== CL 72:6 ==

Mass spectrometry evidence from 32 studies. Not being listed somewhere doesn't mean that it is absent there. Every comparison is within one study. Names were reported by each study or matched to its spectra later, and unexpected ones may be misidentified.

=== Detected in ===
- sciatic nerve (Mus musculus): 3 studies
- liver (Mus musculus): 3 studies
- kidney (Mus musculus): 2 studies
- skeletal muscle (Mus musculus): 2 studies
- heart (Mus musculus): 2 studies
- Huh7 cells (Homo sapiens): 1 study
- Huh-7 Lok cells (Homo sapiens): 1 study
- GSC 8-11 cells (Homo sapiens): 1 study
- skeletal muscle (Homo sapiens): 1 study
- muscle (Homo sapiens): 1 study
- tongue (Homo sapiens): 1 study
- BT-549 cells (Homo sapiens): 1 study
- A375 cells (Homo sapiens): 1 study
- aortic valve (Homo sapiens): 1 study
- iPSC-derived microglia (Homo sapiens): 1 study
- HAP1 cells (Homo sapiens): 1 study
- HEK293 cells (Homo sapiens): 1 study
- HT-1080 cells (Homo sapiens): 1 study
- retina (Mus musculus): 1 study
- blood plasma (Mus musculus): 1 study
- dorsal root ganglion (Mus musculus): 1 study
- epididymal adipose tissue (Mus musculus): 1 study
- cerebral cortex (Mus musculus): 1 study
- RAW264.7 cells (Mus musculus): 1 study
- inguinal adipose tissue (Mus musculus): 1 study
- perigonadal adipose tissue (Mus musculus): 1 study
- brain (Mus musculus): 1 study
- microglia (Mus musculus): 1 study
- cortex (Mus musculus): 1 study
- cultured cells (Mycoplasma mycoides): 1 study
- distal colon (Rattus norvegicus): 1 study
- colon (Rattus norvegicus): 1 study
- intestinal neoplasm (Rattus norvegicus): 1 study
- gastrocnemius muscle (Rattus norvegicus): 1 study
- heart (Rattus norvegicus): 1 study
- kidney (Rattus norvegicus): 1 study
- liver (Rattus norvegicus): 1 study
- brown adipose tissue (Rattus norvegicus): 1 study

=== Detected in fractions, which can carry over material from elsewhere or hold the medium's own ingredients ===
- RAW264.7 cells, mitochondria (Mus musculus): 1 study
- RAW264.7 cells, nucleus (Mus musculus): 1 study
- gastrocnemius muscle, mitochondria (Rattus norvegicus): 1 study

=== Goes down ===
- tricuspid aortic valve tissue from male patients with fibro-calcific aortic valve disease | calcific vs mildly diseased section | 1.8× (n=8)
- cerebral cortex of male C57BL/6J mice | aged (112 weeks) vs young (8 weeks) | 2× (n=5)